**Daphnia magna Pre-mRNA-processing factor (APZ42_032134)**

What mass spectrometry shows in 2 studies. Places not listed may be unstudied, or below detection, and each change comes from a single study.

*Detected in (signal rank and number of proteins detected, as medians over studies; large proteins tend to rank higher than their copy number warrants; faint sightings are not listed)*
- whole organism  #520 of 2300 (1 study)
- gut  #810 of 5000 (1 study)
- whole body  #1100 of 4400 (1 study)